## Effect of added Hsp17 on soluble proteins of heated C. elegans lysate

Lysate from Caenorhabditis elegans lacking Hsp17 was heated at 37 °C for 90 minutes with or without recombinant Hsp17, and the soluble supernatant was collected after centrifugation. Hsp17 is a small heat shock protein, an ATP-independent chaperone that is active without heat and can co-aggregate with the proteins it binds. Proteins that fall in the supernatant are candidates for being carried into the insoluble pellet.

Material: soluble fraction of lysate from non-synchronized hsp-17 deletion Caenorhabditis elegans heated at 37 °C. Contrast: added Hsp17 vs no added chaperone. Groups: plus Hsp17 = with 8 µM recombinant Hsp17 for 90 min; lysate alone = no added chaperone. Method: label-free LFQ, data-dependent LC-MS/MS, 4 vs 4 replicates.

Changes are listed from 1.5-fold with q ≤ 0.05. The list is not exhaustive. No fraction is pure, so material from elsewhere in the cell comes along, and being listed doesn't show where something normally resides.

Of 3718 proteins tested, 64 were higher and 235 lower in “plus Hsp17” than in “lysate alone”.

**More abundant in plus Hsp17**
cogc-2 (Conserved oligomeric Golgi complex subunit 2) [7.4×, q=0.01]
CELE_T12D8.5 (Secreted protein) [4.2×, q=2e-06]
ints-9 (Beta-Casp domain-containing protein) [4.1×, q=0.0006]
CELE_Y67A10A.3 (ANK_REP_REGION domain-containing protein) [4.1×, q=0.003]
CELE_Y54G2A.41 (BMERB domain-containing protein) [3.8×, q=0.002]
CELE_W01B11.6 (Thioredoxin domain-containing protein) [3×, q=0.005]
skr-4 (Skp1-related protein) [2.4×, q=6e-06]
mrp-4 (Multidrug resistance-associated protein 1) [2.4×, q=0.001]
ddp-1 (Mitochondrial import inner membrane translocase subunit Tim8) [2.2×, q=0.03]
cpn-4 (Calponin-homology (CH) domain-containing protein) [2.1×, q=0.05]
CELE_F45H10.3 (Complex I-B14.5a) [2×, q=0.0005]
CELE_M01H9.3 (Expressed conserved protein) [2×, q=0.005]
cpg-3 (Chondroitin proteoglycan 3) [1.9×, q=0.01]
erp-44.2 (Endoplasmic reticulum resident protein 44.2) [1.9×, q=0.01]
CELE_T28C6.7 (Kinesin motor domain-containing protein) [1.9×, q=0.005]
C45B2.1 (Neuropeptide-Like Protein) [1.9×, q=0.002]
T16G12.1 (Putative aminopeptidase-2) [1.9×, q=0.03]
cpn-1 (CPN-1) [1.8×, q=0.01]
lrs-2 (Leucyl-tRNA synthetase) [1.8×, q=0.03]
CELE_F55H12.4 (DB domain-containing protein) [1.8×, q=0.0002]
pfd-6 (Probable prefoldin subunit 6) [1.8×, q=0.0007]
cbn-1 (Calcium BiNding protein homolog) [1.8×, q=0.005]
ssp-16 (Sperm-specific class P protein 16) [1.8×, q=0.05]
irg-1 (Protein irg-1) [1.8×, q=0.02]
ida-1 (Receptor-type tyrosine-protein phosphatase-like ida-1) [1.7×, q=0.02]
rpb-6 (Probable DNA-directed RNA polymerases I, II, and III subunit RPABC2) [1.7×, q=0.008]
lmtr-5 (Late endosomal/lysosomal adaptor and MAPK and MTOR activator 5) [1.7×, q=0.006]
C45B2.2 (Neuropeptide-Like Protein) [1.7×, q=0.04]
rps-21 (Small ribosomal subunit protein eS21) [1.7×, q=0.0001]
CELE_F29B9.5 (Thioredoxin domain-containing protein) [1.7×, q=0.01]
dur-1 (Dauer Up-Regulated) [1.7×, q=0.04]
dys-1 (Dystrophin-1) [1.6×, q=0.02]
prmn-1 (PRoMiNin (5-transmembrane domain glycoprotein) homolog) [1.6×, q=0.04]
CELE_F40F8.5 (Secreted protein) [1.6×, q=0.008]
T19C3.3 (Uncharacterized protein T19C3.3) [1.6×, q=0.02]
scl-2 (SCP domain-containing protein) [1.6×, q=0.001]
CELE_M04F3.4 (EF-hand domain-containing protein) [1.6×, q=0.0003]
CELE_F43C9.2 (EF-hand domain-containing protein) [1.6×, q=0.0002]
F42H10.3 (LIM and SH3 domain protein F42H10.3) [1.6×, q=0.005]
CELE_Y62H9A.3 (Candidate secreted effector protein) [1.6×, q=0.01]
CELE_M05D6.5 (HIG1 domain-containing protein) [1.6×, q=0.007]
CELE_M01B12.4 (Ensconsin) [1.6×, q=0.01]
gpc-2 (G protein gamma domain-containing protein) [1.6×, q=0.001]
cpx-1 (Putative complexin-1) [1.6×, q=9e-05]
CELE_M05B5.4 (PhosphoLipase A2 Group) [1.6×, q=0.01]
lst-4 (Sorting nexin lst-4) [1.6×, q=0.005]
pacs-1 (Phosphofurin Acidic Cluster Sorting protein homolog) [1.6×, q=0.01]
aakg-2 (AMP-Activated protein Kinase Gamma subunit) [1.6×, q=0.02]
pinn-4 (Peptidyl-prolyl cis-trans isomerase) [1.6×, q=0.002]
fipp-1 (Fip1 domain-containing protein) [1.6×, q=0.05]
CELE_T22C1.6 (Transport and Golgi organization protein 1 homolog) [1.6×, q=0.0008]
unc-87 (Protein unc-87) [1.6×, q=0.004]
CELE_F09F7.6 (Ferritin) [1.5×, q=0.005]
ppk-2 (PIPK domain-containing protein) [1.5×, q=0.0007]
frh-1 (Frataxin, mitochondrial) [1.5×, q=0.0007]
cmd-1 (Calmodulin) [1.5×, q=0.003]
CELE_Y105E8B.9 (Beta-glucuronidase) [1.5×, q=0.04]
CELE_M106.3 (15-oxoprostaglandin 13-reductase) [1.5×, q=0.005]
del-6 (DEgenerin Like) [1.5×, q=0.03]
lsy-22 (STI1 domain-containing protein) [1.5×, q=0.006]
msp-77 (Major sperm protein 77/79) [1.5×, q=0.001]
ttr-31 (TransThyretin-Related family domain) [1.5×, q=0.003]

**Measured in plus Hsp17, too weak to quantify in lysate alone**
CELE_Y32H12A.8 (WD_REPEATS_REGION domain-containing protein) [4/4 replicates]
fbxc-32 (F-box C protein) [4/4 replicates]

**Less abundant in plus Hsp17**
CELE_K04C2.2 (DNA polymerase V) [8.1×, q=0.0004]
nnt-1 (Proton-translocating NAD(P)(+) transhydrogenase) [5.4×, q=0.0005]
isw-1 (Chromatin-remodeling complex ATPase chain isw-1) [4.8×, q=0.001]
dnc-1 (Dynactin subunit 1) [4.4×, q=0.002]
usp-48 (Ubiquitin carboxyl-terminal hydrolase usp-48) [4.3×, q=0.002]
CELE_Y71H2AM.1 (Probable tRNA N6-adenosine threonylcarbamoyltransferase) [4.1×, q=0.0005]
rha-1 (ATP-dependent RNA helicase A) [4×, q=0.007]
fat-5 (Delta(9)-fatty-acid desaturase fat-5) [3.6×, q=0.0005]
CELE_T07D3.9 (HotDog ACOT-type domain-containing protein) [3.4×, q=0.006]
puf-12 (Pumilio domain-containing protein 12) [3.3×, q=0.003]
hrpu-2 (Heterogeneous nuclear RibonucleoProtein U) [3.3×, q=0.03]
unc-32 (V-type proton ATPase 116 kDa subunit a 1) [3.2×, q=0.002]
ulp-2 (Ubiquitin-like protease 2) [3.1×, q=9e-05]
mrps-22 (Mitochondrial Ribosomal Protein, Small) [3.1×, q=0.01]
dpm-1 (Dolichol-phosphate mannosyltransferase subunit 1) [3×, q=0.0005]
hpo-27 (Maestro heat-like repeat-containing protein family member 1 homolog) [3×, q=0.002]
ddx-23 (RNA helicase) [2.9×, q=0.0008]
pgp-2 (p-GlycoProtein related) [2.8×, q=0.006]
CELE_F53F4.11 (Ribosomal L1 domain-containing protein) [2.8×, q=0.02]
kcc-1 (K+/Cl-Cotransporter) [2.7×, q=0.02]
cdk-1 (Cyclin-dependent kinase 1) [2.6×, q=0.009]
exos-2 (Exosome complex component RRP4 homolog) [2.6×, q=0.0002]
sna-2 (Small Nuclear RNA (snRNA) Associated protein) [2.6×, q=0.002]
CELE_H06I04.3 (rRNA methyltransferase) [2.6×, q=0.02]
ctb-1 (Cytochrome b) [2.6×, q=0.008]
let-716 (rRNA biogenesis protein RRP5) [2.6×, q=0.0005]
cul-1 (Cullin-1) [2.6×, q=0.01]
acds-10 (ACaD (ACAD, acyl-CoA Dehydrogenase) Sequence homolog) [2.5×, q=0.0004]
suf-1 (Suppressor of forked homolog) [2.5×, q=0.03]
sft-4 (Surfeit locus protein 4 homolog) [2.4×, q=0.0004]
CELE_Y42H9AR.1 (GRASP55_65 domain-containing protein) [2.4×, q=0.0002]
nuo-3 (NADH Ubiquinone Oxidoreductase) [2.4×, q=0.0006]
ark-1 (Ack-related non-receptor tyrosine kinase) [2.4×, q=0.03]
C49A9.9 (FHA domain-containing protein) [2.4×, q=0.006]
CELE_Y71G12B.6 (NAD(P)-bd_dom domain-containing protein) [2.4×, q=0.0004]
ddb-1 (DNA damage-binding protein 1) [2.3×, q=0.0002]
cmtr-1 (Cap-specific mRNA (nucleoside-2'-O-)-methyltransferase 1) [2.3×, q=0.005]
pde-4 (Probable 3',5'-cyclic-AMP phosphodiesterase pde-4) [2.3×, q=0.0004]
npp-6 (Nuclear Pore complex Protein) [2.3×, q=0.003]
C02F5.3 (Uncharacterized GTP-binding protein C02F5.3) [2.3×, q=0.01]
ZK512.2 (Probable ATP-dependent RNA helicase DDX55 homolog) [2.3×, q=0.0002]
scyl-1 (SCY1 Like pseudokinase) [2.3×, q=0.008]
apm-1 (MHD domain-containing protein) [2.3×, q=0.01]
hum-8 (Myosin motor domain-containing protein) [2.3×, q=0.0005]
CELE_Y73C8B.3 (AB hydrolase-1 domain-containing protein) [2.2×, q=0.01]
cyn-4 (Peptidyl-prolyl cis-trans isomerase 4) [2.2×, q=0.02]
adah-1 (A_deaminase domain-containing protein) [2.2×, q=6e-06]
CELE_Y47D9A.1 (NTP_transferase domain-containing protein) [2.2×, q=0.0006]
npp-2 (Nuclear pore complex protein Nup85) [2.2×, q=0.007]
Y54E10A.10 (Ribosome production factor 2 homolog) [2.2×, q=0.0002]
npp-5 (Nuclear pore complex protein 5) [2.2×, q=0.002]
C50D2.7 (Probable ADP-dependent glucokinase) [2.2×, q=0.01]
dcap-2 (m7GpppN-mRNA hydrolase dcap-2) [2.2×, q=0.02]
tofu-6 (Embryonic developmental protein tofu-6) [2.2×, q=0.009]
rbc-1 (WD_REPEATS_REGION domain-containing protein) [2.2×, q=0.008]
tlk-1 (Serine/threonine-protein kinase tousled-like 1) [2.2×, q=0.0009]
rme-8 (J domain-containing protein) [2.2×, q=0.02]
let-363 (Target of rapamycin homolog) [2.1×, q=0.03]
tank-1 (Poly [ADP-ribose] polymerase tankyrase) [2.1×, q=0.0006]
emb-4 (Intron-binding protein aquarius) [2.1×, q=9e-05]
acs-22 (Fatty Acid CoA Synthetase family) [2.1×, q=0.0004]
CELE_F49D11.10 (WD_REPEATS_REGION domain-containing protein) [2.1×, q=0.001]
rbd-1 (RBD (RNA binding domain) protein) [2.1×, q=0.02]
CELE_F22G12.4 (ANK_REP_REGION domain-containing protein) [2.1×, q=0.0008]
klp-7 (Kinesin-like protein) [2.1×, q=0.003]
CELE_F10E7.5 (Ribosome assembly factor mrt4) [2.1×, q=0.005]
ngp-1 (Nucleolar GTP-binding protein 2) [2.1×, q=0.007]
rpoa-2 (DNA-directed RNA polymerase I subunit RPA2 homolog) [2.1×, q=0.0004]
C49A9.6 (MATH (Meprin-associated Traf homology) domain containing) [2×, q=0.002]
ash-2 (Set1/Ash2 histone methyltransferase complex subunit ash-2) [2×, q=0.02]
pid-3 (Protein pid-3) [2×, q=0.02]
B0416.5 (Uncharacterized protein B0416.5) [2×, q=0.0004]
set-27 (SET domain-containing protein) [2×, q=0.002]
ogt-1 (UDP-N-acetylglucosamine--peptide N-acetylglucosaminyltransferase) [2×, q=0.0008]
mrps-11 (Mitochondrial Ribosomal Protein, Small) [2×, q=0.003]
CELE_W09C5.1 (Ribosome biogenesis protein NSA2 homolog) [2×, q=0.0004]
pbrm-1 (HMG box domain-containing protein) [2×, q=0.01]
CELE_F32A11.1 (Mitochondrial import inner membrane translocase subunit Tim21) [2×, q=0.001]
rrsr-1 (Ribosome biogenesis regulatory protein homolog) [2×, q=0.005]
lntl-1 (LIN-24 (Twenty-four) Like) [2×, q=0.0005]
garr-1 (Probable H/ACA ribonucleoprotein complex subunit 1-like protein) [2×, q=0.001]
CELE_F42G8.10 (Complex I-ESSS) [1.9×, q=0.0006]
mrps-23 (Small ribosomal subunit protein mS23) [1.9×, q=0.003]
sec-8 (Exocyst complex component 4) [1.9×, q=0.03]
cdc-5l (Cell Division Cycle related) [1.9×, q=0.02]
ugt-46 (Putative UDP-glucuronosyltransferase ugt-46) [1.9×, q=0.001]
top-2 (DNA topoisomerase 2 top-2) [1.9×, q=0.0002]
C46G7.2 (Uncharacterized protein) [1.9×, q=0.003]
F46F11.1 (Inositol hexakisphosphate and diphosphoinositol-pentakisphosphate kinase) [1.9×, q=0.02]
CELE_D1081.7 (HTH OST-type domain-containing protein) [1.9×, q=0.02]
mrps-18b (Mitochondrial Ribosomal Protein, Small) [1.9×, q=0.02]
CELE_F55F8.2 (RNA helicase) [1.9×, q=0.02]
2O16 (2O16) [1.8×, q=0.0006]
ckc-1 (Choline Kinase C) [1.8×, q=0.04]
tre-1 (Trehalase) [1.8×, q=0.02]
mrps-9 (Small ribosomal subunit protein uS9m) [1.8×, q=0.0002]
myo-6 (Myosin motor domain-containing protein) [1.8×, q=0.01]
mrps-35 (MRP-S28 domain-containing protein) [1.8×, q=0.008]
mlcd-1 (MaLonyl CoA Decarboxylase) [1.8×, q=0.007]
C27A7.5 (Asparaginase) [1.8×, q=0.01]
set-18 (Histone-lysine N-methyltransferase set-18) [1.8×, q=0.004]
kcc-2 (K+/Cl-Cotransporter) [1.8×, q=0.04]
tufm-2 (Elongation factor Tu, mitochondrial) [1.8×, q=0.003]
trpp-8 (Trafficking protein particle complex subunit 8) [1.8×, q=0.009]
vwa-8 (VWFA domain-containing protein) [1.8×, q=0.001]
CELE_Y73B6BL.27 (CS domain-containing protein) [1.8×, q=0.02]
pqn-53 (Prion-like-(Q/N-rich)-domain-bearing protein) [1.8×, q=0.002]
CELE_R186.3 (Signal recognition particle receptor subunit beta) [1.7×, q=0.01]
C50F4.1 (CHK domain-containing protein) [1.7×, q=0.009]
rpl-23A.1 (Large ribosomal subunit protein uL23A) [1.7×, q=2e-05]
dohh-1 (Deoxyhypusine hydroxylase) [1.7×, q=0.0009]
valv-1 (LIM zinc-binding domain-containing protein) [1.7×, q=0.03]
luc-7L (LUC7-related splicing factor homolog) [1.7×, q=0.03]
faah-4 (Monoglyceride lipase faah-4) [1.7×, q=0.0004]
cgp-1 (GTP-binding protein cgp-1) [1.7×, q=0.009]
CELE_D2045.2 (Proteasome component Ecm29 N-terminal domain-containing protein) [1.7×, q=0.01]
atat-2 (Alpha-tubulin N-acetyltransferase 2) [1.7×, q=0.02]
CELE_ZK973.11 (Thioredoxin domain-containing protein) [1.7×, q=0.004]
repo-1 (Matrin-type domain-containing protein) [1.7×, q=0.0005]
tads-1 (Replication termination factor 2) [1.7×, q=0.03]
rpl-38 (Large ribosomal subunit protein eL38) [1.7×, q=7e-05]
CELE_D1005.2 (UTP--glucose-1-phosphate uridylyltransferase) [1.7×, q=0.02]
xrn-2 (5'-3' exoribonuclease 2 homolog) [1.7×, q=0.0005]
cbp-1 (Protein cbp-1) [1.7×, q=0.03]
cra-1 (N-terminal acetyltransferase B complex subunit NAA25 homolog) [1.7×, q=0.002]
coq-6 (Ubiquinone biosynthesis monooxygenase COQ6, mitochondrial) [1.7×, q=0.008]
rpoa-1 (DNA-directed RNA polymerase subunit) [1.7×, q=0.004]
CELE_T25G3.3 (60S ribosomal export protein NMD3) [1.7×, q=0.04]
spon-1 (F-spondin) [1.7×, q=0.0007]
hex-1 (Beta-hexosaminidase A) [1.7×, q=1e-05]
elpc-2 (ELongator complex Protein Component) [1.7×, q=0.005]
rpb-7 (DNA-directed RNA polymerase II subunit RPB7) [1.7×, q=0.004]
puf-9 (PUM-HD domain-containing protein) [1.7×, q=0.04]
rpl-11.1 (Large ribosomal subunit protein uL5A) [1.7×, q=0.003]
gbh-1 (Probable gamma-butyrobetaine dioxygenase) [1.7×, q=0.01]
daf-31 (N-alpha-acetyltransferase daf-31) [1.7×, q=0.02]
prp-31 (Pre-mRNA-processing factor 31) [1.7×, q=0.01]
rpl-36A (Large ribosomal subunit protein eL42) [1.7×, q=6e-05]
cec-4 (Chromo domain-containing protein cec-4) [1.7×, q=0.005]
nog-1 (Nucleolar GTP-binding protein 1) [1.7×, q=0.0004]
hil-1 (Histone H1.X) [1.7×, q=0.0007]
ddx-27 (RNA helicase) [1.7×, q=0.02]
ras-1 (GTP binding protein) [1.7×, q=0.01]
nmy-1 (Non-muscle MYosin) [1.7×, q=0.0006]
adr-1 (A-to-I RNA editing regulator adr-1) [1.7×, q=0.005]
tag-151 (Pre-rRNA-processing protein TSR1 homolog) [1.6×, q=0.02]
unc-45 (TPR_REGION domain-containing protein) [1.6×, q=0.001]
K02F3.2 (Probable calcium-binding mitochondrial carrier K02F3.2) [1.6×, q=0.005]
lpd-7 (Pescadillo homolog) [1.6×, q=0.001]
Y48A6B.9 (Enoyl-[acyl-carrier-protein] reductase, mitochondrial) [1.6×, q=0.03]
CELE_Y65B4A.8 (CTP_transf_like domain-containing protein) [1.6×, q=0.0007]
aly-1 (FoP_duplication domain-containing protein) [1.6×, q=0.0004]
rps-7 (Small ribosomal subunit protein eS7) [1.6×, q=4e-05]
rps-8 (Small ribosomal subunit protein eS8) [1.6×, q=3e-06]
rpl-5 (Large ribosomal subunit protein uL18) [1.6×, q=3e-06]
rpl-7A (Large ribosomal subunit protein eL8) [1.6×, q=6e-06]
elo-6 (Long chain fatty acid elongase 6) [1.6×, q=0.003]
rps-6 (Small ribosomal subunit protein eS6) [1.6×, q=1e-05]
rpl-4 (Large ribosomal subunit protein uL4) [1.6×, q=1e-05]
vit-1 (Vitellogenin-1) [1.6×, q=0.003]
CELE_Y37A1B.17 (SH3 domain-containing protein) [1.6×, q=0.01]
srpa-68 (Signal recognition particle subunit SRP68) [1.6×, q=9e-05]
panl-2 (PolyA-specific ribonuclease subunit panl-2) [1.6×, q=0.02]
ddx-17 (RNA helicase) [1.6×, q=0.002]
mrps-31 (Small ribosomal subunit protein mS31) [1.6×, q=0.003]
fmo-1 (Dimethylaniline monooxygenase) [1.6×, q=0.02]
cyh-1 (CYclin H) [1.6×, q=0.009]
CELE_F36A2.7 (Cytochrome c oxidase subunit 4) [1.6×, q=0.006]
fgt-1 (Facilitated glucose transporter protein 1) [1.6×, q=0.01]
gsnl-1 (Gelsolin-like protein 1) [1.6×, q=0.03]
ife-1 (Eukaryotic translation initiation factor 4E-1) [1.6×, q=0.009]
ced-6 (Cell death protein 6) [1.6×, q=0.04]
farl-11 (DUF3402 domain-containing protein) [1.6×, q=0.006]
spg-7 (AFG3-like protein spg-7) [1.6×, q=0.04]
mrps-5 (Small ribosomal subunit protein uS5m) [1.6×, q=0.002]
hpo-29 (N-alpha-acetyltransferase 16, NatA auxiliary subunit) [1.6×, q=0.002]
cpt-1 (Carnitine O-palmitoyltransferase) [1.6×, q=0.01]
rpl-19 (Large ribosomal subunit protein eL19) [1.6×, q=9e-05]
spl-3 (Sphingosine Phosphate Lyase) [1.6×, q=0.002]
ccr-4 (Poly(A)-specific ribonuclease) [1.6×, q=0.005]
uso-1 (USO1 (Yeast transport protein) homolog) [1.6×, q=0.009]
chd-3 (Chromodomain-helicase-DNA-binding protein 3 homolog) [1.6×, q=0.02]
vps-35 (Vacuolar protein sorting-associated protein 35) [1.6×, q=0.002]
rps-15 (Small ribosomal subunit protein uS19) [1.6×, q=2e-05]
nifk-1 (RRM domain-containing protein) [1.6×, q=0.003]
dhs-2 (DeHydrogenases, Short chain) [1.6×, q=0.005]
CELE_Y41D4A.4 (Transmembrane 9 superfamily member) [1.6×, q=0.005]
clec-91 (C-type lectin domain-containing protein 91) [1.6×, q=0.0005]
CELE_Y51H1A.3 (NADH dehydrogenase [ubiquinone] 1 beta subcomplex subunit 8, mitochondrial) [1.6×, q=0.01]
unc-61 (Septin-type G domain-containing protein) [1.6×, q=0.01]
F23B12.7 (Uncharacterized protein F23B12.7) [1.6×, q=0.02]
far-3 (Fatty Acid/Retinol binding protein) [1.5×, q=0.01]
C43E11.9 (60S ribosome subunit biogenesis protein NIP7 homolog) [1.5×, q=0.01]
vha-5 (V-type proton ATPase 116 kDa subunit a 2) [1.5×, q=0.003]
dap-3 (Mammalian cell Death Associated Protein related) [1.5×, q=0.02]
rpl-6 (Large ribosomal subunit protein eL6) [1.5×, q=9e-05]
pat-6 (Paralyzed arrest at two-fold protein 6) [1.5×, q=0.007]
fib-1 (rRNA 2'-O-methyltransferase fibrillarin) [1.5×, q=4e-05]
ntl-9 (CCR4-NOT transcription complex subunit 9) [1.5×, q=0.003]
rpl-8 (Large ribosomal subunit protein uL2) [1.5×, q=7e-05]
cee-1 (Conserved Edge Expressed protein) [1.5×, q=0.004]
rpl-24 (Large ribosomal subunit protein eL24) [1.5×, q=7e-05]
dnj-11 (DnaJ homolog subfamily C member 2) [1.5×, q=0.004]
rsu-1 (Ras SUppressor homolog) [1.5×, q=0.01]
uaf-2 (U2AF splicing factor) [1.5×, q=0.002]
rpl-23A.2 (Large ribosomal subunit protein uL23B) [1.5×, q=0.0001]
rab-18 (Ras-related protein Rab-18) [1.5×, q=0.003]
saps-1 (Serine/threonine-protein phosphatase 6 regulatory subunit) [1.5×, q=0.003]
rps-25 (Small ribosomal subunit protein eS25) [1.5×, q=0.0007]
CELE_M01G5.3 (Transmembrane protein 120 homolog) [1.5×, q=0.01]
mix-1 (Mitotic chromosome and X-chromosome-associated protein mix-1) [1.5×, q=0.04]
sel-2 (Putative neurobeachin homolog) [1.5×, q=0.04]
B0272.4 (Uncharacterized protein B0272.4) [1.5×, q=0.04]
dpl-1 (Transcription factor dpl-1) [1.5×, q=0.02]
snfc-5 (SNF chromatin remodeling Complex component) [1.5×, q=0.04]
mog-4 (Probable pre-mRNA-splicing factor ATP-dependent RNA helicase mog-4) [1.5×, q=0.01]
F44E2.8 (Uncharacterized protein F44E2.8) [1.5×, q=0.05]
ccm-3 (Programmed cell death protein 10 homolog) [1.5×, q=0.03]
rfl-1 (NEDD8-activating enzyme E1 catalytic subunit) [1.5×, q=0.01]
pmp-5 (ABC transmembrane type-1 domain-containing protein) [1.5×, q=0.006]
CELE_Y39A3CL.4 (TLDc domain-containing protein) [1.5×, q=0.03]
ugt-62 (UDP-glucuronosyltransferase) [1.5×, q=0.03]
rbg-1 (Rab3 GTPase-activating protein catalytic subunit) [1.5×, q=0.05]
frm-4 (FERM domain-containing protein) [1.5×, q=0.04]
laf-1 (ATP-dependent RNA helicase laf-1) [1.5×, q=0.001]
rps-11 (40S ribosomal protein S11) [1.5×, q=9e-05]
xrn-1 (5-3 exoribonuclease 1) [1.5×, q=0.01]
rps-9 (Small ribosomal subunit protein uS4) [1.5×, q=9e-05]
C08B6.8 (Probable oligoribonuclease) [1.5×, q=0.001]
hcp-2 (HoloCentric chromosome binding Protein) [1.5×, q=0.02]
CELE_H04M03.3 (DeHydrogenases, Short chain) [1.5×, q=0.01]
rpl-17 (Large ribosomal subunit protein uL22) [1.5×, q=0.0005]

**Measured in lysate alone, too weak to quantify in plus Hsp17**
B0495.7 (Putative endoplasmic reticulum metallopeptidase 1-A) [4/4 replicates]
hil-3 (Histone H1.3) [4/4 replicates]
pro-3 (Protein SDA1 homolog) [4/4 replicates]

The added Hsp17 itself dominates the increases. Among the decreases are nuclear and RNA-handling proteins, including the chromatin remodeller ISW-1, RNA helicase A, hnRNP U, an exosome subunit and the ribosome biogenesis factors RRP5 and RRS1.